## NDUFA11, NADH dehydrogenase [ubiquinone] 1 alpha subcomplex subunit 11, Sus scrofa

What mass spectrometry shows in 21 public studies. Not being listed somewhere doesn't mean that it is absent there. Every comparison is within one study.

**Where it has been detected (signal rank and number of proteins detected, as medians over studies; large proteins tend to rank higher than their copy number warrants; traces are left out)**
- artery; no. 180 of 2100 (1 study)
- heart; no. 390 of 2400 (1 study)
- heart left ventricle; no. 410 of 2400 (2 studies, 330 to 480)
- right atrium; no. 740 of 5200 (1 study)
- right ventricle; no. 850 of 5000 (1 study)
- sperm; no. 520 of 1700 (1 study)
- heart; no. 500 of 1400 (1 study)
- left atrium; no. 1100 of 5200 (1 study)
- sperm; no. 640 of 1500 (2 studies, 600 to 690)
- skeletal muscle; no. 1000 of 3000 (1 study)
- left ventricle; no. 1400 of 5000 (1 study)
- longissimus dorsi muscle; no. 1500 of 5100 (1 study)
- duodenum; no. 1300 of 3500 (1 study)
- kidney; no. 1500 of 3300 (1 study)
- proximal colon; no. 1600 of 3500 (1 study)
- caudate nucleus; no. 2000 of 5100 (1 study)
- pancreas; no. 2700 of 6500 (2 studies, 2100 to 3300)
- liver; no. 2700 of 5600 (1 study)
- lung; no. 3000 of 6100 (1 study)
- cerebral cortex; no. 2600 of 4600 (1 study)
- pituitary gland; no. 4000 of 6400 (1 study)
- anterior pituitary cells; no. 4100 of 6400 (1 study)
- pancreatic ductal organoids; no. 4900 of 8300 (1 study)

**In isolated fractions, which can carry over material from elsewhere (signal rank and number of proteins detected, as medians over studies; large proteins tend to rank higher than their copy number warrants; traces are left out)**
- artery, decellularized extracellular matrix; no. 670 of 2400 (1 study)